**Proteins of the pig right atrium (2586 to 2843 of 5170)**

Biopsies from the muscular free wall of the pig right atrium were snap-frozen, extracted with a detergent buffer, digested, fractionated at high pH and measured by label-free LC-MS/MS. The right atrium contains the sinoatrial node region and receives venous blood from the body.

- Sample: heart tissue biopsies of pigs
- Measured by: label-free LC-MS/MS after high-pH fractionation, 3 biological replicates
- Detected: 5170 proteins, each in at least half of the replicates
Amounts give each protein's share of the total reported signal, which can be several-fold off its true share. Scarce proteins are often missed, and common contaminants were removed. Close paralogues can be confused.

Gene name	Protein name	Share (ppm)	Found in
GNL1	Sus scrofa guanine nucleotide binding protein-like 1 (GNL1), mRNA.	19	3/3
EIF2B1	eukaryotic translation initiation factor 2B, subunit 1 alpha, 26kDa	19	3/3
F12	Coagulation factor XII Coagulation factor XIIa heavy chain Coagulation factor XIIa light chain	19	3/3
CASP4	Caspase	19	3/3
DEDD	nitrilase 1	19	3/3
STX4	syntaxin 4	19	3/3
MRPS10	mitochondrial ribosomal protein S10	19	3/3
TBCD	tubulin folding cofactor D	19	3/3
MPO	myeloperoxidase	19	3/3
ENSSSCG00000010223	2-aminoethanethiol (cysteamine) dioxygenase	19	3/3
NCKAP1	NCK-associated protein 1	19	3/3
RAE1	Sus scrofa RAE1 RNA export 1 homolog (S. pombe) (RAE1), mRNA.	19	3/3
SMAP1	small ArfGAP 1	19	3/3
SDHC	Succinate dehydrogenase cytochrome b560 subunit, mitochondrial	19	3/3
ENSSSCG00000022703	Uncharacterized protein	19	3/3
MRPL21	mitochondrial ribosomal protein L21	19	3/3
SDF2	stromal cell-derived factor 2	19	3/3
SLC9A3R1	Sus scrofa solute carrier family 9 (sodium/hydrogen exchanger), member 3 regulator 1 (SLC9A3R1), mRNA.	19	3/3
PRKAA1	Sus scrofa protein kinase, AMP-activated, alpha 1 catalytic subunit (PRKAA1), mRNA.	18	3/3
S100A14	S100 calcium binding protein A14	18	2/3
WASL	Wiskott-Aldrich syndrome-like	18	3/3
AKT1S1	AKT1 substrate 1 (proline-rich)	18	3/3
MINDY1	family with sequence similarity 63, member A	18	3/3
GNAQ	guanine nucleotide binding protein (G protein), q polypeptide	18	3/3
TOR1A	Sus scrofa torsin family 1, member A (torsin A) (TOR1A), mRNA.	18	3/3
IGF1	Sus scrofa insulin-like growth factor 1 (somatomedin C) (IGF1), mRNA.	18	2/3
GMPR2	guanosine monophosphate reductase 2	18	3/3
GNLY	granulysin	18	3/3
IKBIP	IKBKB interacting protein	18	3/3
MCFD2	multiple coagulation factor deficiency 2	18	3/3
RBBP9	retinoblastoma binding protein 9	18	3/3
PTPN6	Tyrosine-protein phosphatase non-receptor type 6	18	3/3
STT3B	STT3B, subunit of the oligosaccharyltransferase complex (catalytic)	18	3/3
SNX27	sorting nexin family member 27	18	3/3
BRCC3	BRCA1/BRCA2-containing complex, subunit 3	18	3/3
SNX32	sorting nexin 32	18	3/3
MCAT	malonyl CoA:ACP acyltransferase (mitochondrial)	18	3/3
SYAP1	synapse associated protein 1	18	3/3
TIMM29	chromosome 19 open reading frame 52	18	3/3
MT-ND2	NADH-ubiquinone oxidoreductase chain 2	18	3/3
SQSTM1	sequestosome 1	18	3/3
ENSSSCG00000027343	Sus scrofa GABA(A) receptor-associated protein (GABARAP), mRNA.	18	3/3
MOGS	Uncharacterized protein	18	3/3
LAMTOR2	late endosomal/lysosomal adaptor, MAPK and MTOR activator 2	18	3/3
TXNDC9	thioredoxin domain containing 9	18	3/3
RSL1D1	ribosomal L1 domain containing 1	18	3/3
WDR61	WD repeat domain 61	18	3/3
PADI2	Uncharacterized protein	18	3/3
ENSSSCG00000022379	Uncharacterized protein	18	3/3
MSRA	methionine sulfoxide reductase A	18	3/3
ABCF3	Uncharacterized protein	18	3/3
ENSSSCG00000027931	NudC domain containing 2	18	3/3
SNRPE	small nuclear ribonucleoprotein polypeptide E	18	3/3
ENSSSCG00000026701	phosphatase, orphan 1	18	3/3
SPARCL1	Sus scrofa SPARC-like 1 (hevin) (SPARCL1), mRNA.	18	3/3
CNRIP1	cannabinoid receptor interacting protein 1	18	3/3
ENSSSCG00000021061		18	3/3
ENSSSCG00000027831	NOP10 ribonucleoprotein	18	3/3
NR3C1	Sus scrofa nuclear receptor subfamily 3, group C, member 1 (glucocorticoid receptor) (NR3C1), mRNA.	18	3/3
GPX4	Sus scrofa glutathione peroxidase 4 (phospholipid hydroperoxidase) (GPX4), mRNA.	18	3/3
SMU1	smu-1 suppressor of mec-8 and unc-52 homolog (C. elegans)	18	3/3
DUSP28	dual specificity phosphatase 28	18	3/3
SNX18	Uncharacterized protein	18	3/3
TMX2		18	3/3
CLEC14A	C-type lectin domain family 14, member A	18	3/3
ENSSSCG00000026524	Sus scrofa signal transducer and activator of transcription 6, interleukin-4 induced (STAT6), mRNA.	18	3/3
MATN2	matrilin 2	18	3/3
RBM20	RNA binding motif protein 20	18	3/3
AP3M1	adaptor-related protein complex 3, mu 1 subunit	17	3/3
RPA1		17	3/3
ENSSSCG00000002876	ubiquitin-like modifier activating enzyme 2	17	3/3
ABR	active BCR-related	17	3/3
ENSSSCG00000029166	Uncharacterized protein	17	3/3
ATP6V1D	ATPase, H+ transporting, lysosomal 34kDa, V1 subunit D	17	3/3
ENSSSCG00000009859	tescalcin	17	3/3
PARVB	parvin, beta	17	3/3
SKIV2L	superkiller viralicidic activity 2-like (S. cerevisiae)	17	3/3
INPP4B	inositol polyphosphate-4-phosphatase, type II, 105kDa	17	3/3
RABEP1	rabaptin, RAB GTPase binding effector protein 1	17	3/3
RPA2	replication protein A2, 32kDa	17	3/3
MYH7B	myosin, heavy chain 7B, cardiac muscle, beta	17	2/3
COMMD9	COMM domain containing 9	17	3/3
RNMT	RNA (guanine-7-) methyltransferase	17	3/3
BCAP29	B-cell receptor-associated protein 29	17	3/3
PPCS	phosphopantothenoylcysteine synthetase	17	3/3
CPSF7	cleavage and polyadenylation specific factor 7, 59kDa	17	3/3
ENSSSCG00000000560	LYR motif containing 5	17	3/3
HAPLN1	hyaluronan and proteoglycan link protein 1	17	3/3
BRD4	bromodomain containing 4	17	3/3
GUSB	Sus scrofa glucuronidase, beta (GUSB), mRNA.	17	3/3
CDK11B		17	3/3
WASF2	WAS protein family, member 2	17	3/3
ENSSSCG00000030390	peptidylprolyl isomerase (cyclophilin)-like 1	17	3/3
PDS5B	Uncharacterized protein	17	3/3
NECTIN2	Sus scrofa poliovirus receptor related 2 (PRR2), mRNA.	17	3/3
SUMO1	small ubiquitin-like modifier 1	17	3/3
ENSSSCG00000027974	mitochondrial ribosomal protein L50	17	3/3
ENSSSCG00000003808	Sus scrofa adenylate kinase 3-like 1 (AK3L1), nuclear gene encoding mitochondrial protein, mRNA.	17	3/3
POLR1A	polymerase (RNA) I polypeptide A, 194kDa	17	3/3
ENSSSCG00000008183	Uncharacterized protein	17	3/3
ENSSSCG00000024242	mitochondrial ribosomal protein L54	17	3/3
PCDH7	protocadherin 7	17	3/3
PRPF31	pre-mRNA processing factor 31	17	3/3
VWA1	von Willebrand factor A domain containing 1	17	3/3
CHID1	chitinase domain containing 1	17	3/3
RANBP3	RAN binding protein 3	17	3/3
ASPH	Uncharacterized protein	17	3/3
MIEN1	migration and invasion enhancer 1	17	3/3
PTP4A2	protein tyrosine phosphatase type IVA, member 2	17	3/3
KIF1C	kinesin family member 1C	17	3/3
UBR1	ubiquitin protein ligase E3 component n-recognin 1	17	2/3
NDUFAF3	NADH dehydrogenase (ubiquinone) complex I, assembly factor 3	17	3/3
ENSSSCG00000006891	glutamate-cysteine ligase, modifier subunit	17	3/3
IGFBP5	Uncharacterized protein	17	3/3
RAB35	RAB35, member RAS oncogene family	17	3/3
SNW1	SNW domain containing 1	17	3/3
IFI44L	interferon-induced protein 44-like	17	3/3
STUB1	STIP1 homology and U-box containing protein 1, E3 ubiquitin protein ligase	17	3/3
SON	SON DNA binding protein	17	3/3
ECSIT	ECSIT signalling integrator	17	3/3
UPRT	uracil phosphoribosyltransferase (FUR1) homolog (S. cerevisiae)	17	3/3
ENSSSCG00000021283	Uncharacterized protein	17	3/3
ENSSSCG00000025256	Uncharacterized protein	17	3/3
TRIP6	thyroid hormone receptor interactor 6	17	3/3
FGL2	Sus scrofa fibrinogen-like 2 (FGL2), mRNA.	17	3/3
DCAKD	dephospho-CoA kinase domain containing	17	3/3
ENSSSCG00000020689	CEBPZ opposite strand	17	3/3
CFP	complement factor properdin	17	3/3
MIPEP	Uncharacterized protein	17	3/3
ENSSSCG00000013013		17	3/3
YIF1B	Yip1 interacting factor homolog B (S. cerevisiae)	17	3/3
WBP11	WW domain binding protein 11	17	3/3
PLA2G7	Sus scrofa phospholipase A2, group VII (platelet-activating factor acetylhydrolase, plasma) (PLA2G7), mRNA.	17	3/3
RCC1	regulator of chromosome condensation 1	17	3/3
RAF1	Uncharacterized protein	16	3/3
PKN1	Uncharacterized protein	16	3/3
IFI16	myeloid cell nuclear differentiation antigen	16	3/3
ENSSSCG00000030568	striatin, calmodulin binding protein 3	16	3/3
NUP54	Uncharacterized protein	16	3/3
FARP1	Uncharacterized protein	16	3/3
ENSSSCG00000012146	CTP synthase 2	16	3/3
LRRC57	leucine rich repeat containing 57	16	3/3
SEC62	SEC62 homolog (S. cerevisiae)	16	3/3
TBCC	Uncharacterized protein	16	3/3
PRRC2A	proline-rich coiled-coil 2A	16	3/3
ENSSSCG00000023600	mitochondrial ribosomal protein S25	16	3/3
FKBP9	FK506 binding protein 9, 63 kDa	16	3/3
GATAD2B	GATA zinc finger domain containing 2B	16	3/3
ENSSSCG00000001038	Uncharacterized protein	16	3/3
MFGE8	Sus scrofa milk fat globule-EGF factor 8 protein (MFGE8), mRNA.	16	3/3
ENSSSCG00000020893	Sus scrofa transporter 1, ATP-binding cassette, sub-family B (MDR/TAP) (TAP1), mRNA.	16	3/3
TOP1	topoisomerase (DNA) I	16	3/3
PTS	6-pyruvoyltetrahydropterin synthase	16	3/3
TBC1D10B	TBC1 domain family, member 10B	16	3/3
MOBKL3		16	3/3
DDX21	DEAD (Asp-Glu-Ala-Asp) box helicase 21	16	3/3
SH3KBP1	SH3-domain kinase binding protein 1	16	3/3
SLAIN2	SLAIN motif family, member 2	16	3/3
SLC16A7	solute carrier family 16 (monocarboxylate transporter), member 7	16	3/3
DNAJB2	DnaJ (Hsp40) homolog, subfamily B, member 2	16	3/3
ARHGEF11	Rho guanine nucleotide exchange factor (GEF) 11	16	3/3
ACOX2	acyl-CoA oxidase 2, branched chain	16	3/3
ENSSSCG00000004082	Uncharacterized protein	16	3/3
ALR	growth factor, augmenter of liver regeneration	16	3/3
CHGA	chromogranin A (parathyroid secretory protein 1)	16	3/3
PLOD3	procollagen-lysine, 2-oxoglutarate 5-dioxygenase 3	16	3/3
USP25	ubiquitin specific peptidase 25	16	3/3
ENSSSCG00000003866	basic transcription factor 3-like 4	16	3/3
SH3PXD2B	SH3 and PX domains 2B	16	3/3
COMMD3	COMM domain containing 3	16	3/3
CRISP3	cysteine-rich secretory protein 3	16	3/3
ENSSSCG00000002539	Uncharacterized protein	16	3/3
GNB5	guanine nucleotide binding protein (G protein), beta 5	16	3/3
AHDC1	AT hook, DNA binding motif, containing 1	16	3/3
NUFIP2	nuclear fragile X mental retardation protein interacting protein 2	16	3/3
PDCD4	programmed cell death 4 (neoplastic transformation inhibitor)	16	3/3
CDC42EP1	CDC42 effector protein (Rho GTPase binding) 1	16	3/3
SKIV2L2	superkiller viralicidic activity 2-like 2 (S. cerevisiae)	16	3/3
OTUD4	OTU deubiquitinase 4	16	3/3
MRPL18	mitochondrial ribosomal protein L18	16	3/3
STK24	serine/threonine kinase 24	16	3/3
SCO1	SCO1 cytochrome c oxidase assembly protein	16	3/3
SDCBP	syndecan binding protein (syntenin)	16	3/3
FBXO40	F-box protein 40	16	3/3
TMEM119	Uncharacterized protein	16	3/3
ENDOD1	endonuclease domain containing 1	16	3/3
PRPF4	pre-mRNA processing factor 4	16	3/3
RGN	Sus scrofa regucalcin (senescence marker protein-30) (RGN), mRNA.	16	3/3
ACOX1	peroxisomal acyl-coenzyme A oxidase 1	16	3/3
FERMT3	fermitin family member 3	16	3/3
SDHAF1	succinate dehydrogenase complex assembly factor 1	16	3/3
EIF2B3	eukaryotic translation initiation factor 2B, subunit 3 gamma, 58kDa	16	3/3
GATB	Uncharacterized protein	16	3/3
LSM3		16	3/3
TPRKB	Sus scrofa TP53RK binding protein (TPRKB), mRNA.	16	3/3
ENSSSCG00000016088	Uncharacterized protein	16	3/3
GMPPA	Uncharacterized protein	16	3/3
TNIK	TRAF2 and NCK interacting kinase	16	3/3
PKN2	protein kinase N2	16	3/3
HS1BP3	Uncharacterized protein	16	3/3
NCK1	NCK adaptor protein 1	16	3/3
INPP5A	inositol polyphosphate-5-phosphatase, 40kDa	16	3/3
RRM1		16	3/3
OXR1	Uncharacterized protein	16	3/3
ENSSSCG00000011993		16	3/3
NUDCD3	NudC domain containing 3	16	3/3
ENSSSCG00000030731		15	3/3
ENSSSCG00000014032	NHP2 ribonucleoprotein	15	3/3
TBL2	transducin (beta)-like 2	15	3/3
PIK3R1	Uncharacterized protein	15	3/3
ME1	malic enzyme 1, NADP(+)-dependent, cytosolic	15	3/3
PAK1	p21 protein (Cdc42/Rac)-activated kinase 1	15	3/3
SRSF11	Sus scrofa serine/arginine-rich splicing factor 11 (SRSF11), mRNA.	15	3/3
ZC3HAV1	Sus scrofa zinc finger CCCH-type, antiviral 1 (ZC3HAV1), mRNA.	15	3/3
TWF1	twinfilin actin-binding protein 1	15	3/3
AKAP13	A kinase (PRKA) anchor protein 13	15	3/3
ENSSSCG00000017148	Uncharacterized protein	15	3/3
FAM53C	Uncharacterized protein	15	2/3
CHCHD4	coiled-coil-helix-coiled-coil-helix domain containing 4	15	3/3
GJA5	gap junction protein, alpha 5, 40kDa	15	3/3
CST3	Sus scrofa cystatin C (CST3), mRNA.	15	3/3
POFUT2	Uncharacterized protein	15	3/3
PFAS	phosphoribosylformylglycinamidine synthase	15	3/3
ENSSSCG00000001922	ariadne RBR E3 ubiquitin protein ligase 1	15	3/3
XPO7	exportin 7	15	3/3
ARF6	ADP-ribosylation factor 6	15	3/3
ENSSSCG00000024486		15	3/3
AHCYL1	adenosylhomocysteinase-like 1	15	3/3
MAPK9	mitogen-activated protein kinase 9	15	3/3
COBLL1	Uncharacterized protein	15	3/3
SERPINB8	serpin peptidase inhibitor, clade B (ovalbumin), member 8	15	3/3
ENSSSCG00000003475	SUZ RNA binding domain containing 1	15	3/3
COL15A1	Uncharacterized protein	15	3/3
DFNA5	deafness, autosomal dominant 5	15	3/3
RBM25	RNA binding motif protein 25	15	3/3
SPATA20	Sus scrofa spermatogenesis associated 20 (SPATA20), mRNA.	15	3/3
ITGB5	integrin, beta 5	15	3/3
AHCTF1	AT hook containing transcription factor 1	15	3/3
MRPS18B	Small ribosomal subunit protein mS40	15	3/3
HCCS	holocytochrome c synthase	15	3/3
PON1	Sus scrofa paraoxonase 1 (PON1), mRNA.	15	3/3
CHORDC1	cysteine and histidine-rich domain (CHORD) containing 1	15	3/3
PDE3A	phosphodiesterase 3A, cGMP-inhibited	15	3/3
MRPL43	mitochondrial ribosomal protein L43	15	3/3
GULP1		15	3/3
NPG3	Protegrin-3	15	3/3
UFC1	ubiquitin-fold modifier conjugating enzyme 1	15	3/3
LRSAM1	Uncharacterized protein	15	3/3
AP1M1	adaptor-related protein complex 1, mu 1 subunit	15	3/3
WIPF1	WAS/WASL interacting protein family, member 1	15	3/3
DDX23	DEAD (Asp-Glu-Ala-Asp) box polypeptide 23	15	3/3
ENSSSCG00000029150	frataxin	15	3/3
VCAM1	vascular cell adhesion molecule 1	15	3/3
ENSSSCG00000029751	Uncharacterized protein	15	3/3
AASDHPPT	aminoadipate-semialdehyde dehydrogenase-phosphopantetheinyl transferase	15	3/3
P3H1	leucine proline-enriched proteoglycan (leprecan) 1	15	3/3
MRPL19	mitochondrial ribosomal protein L19	15	3/3
ENSSSCG00000025390	Uncharacterized protein	15	3/3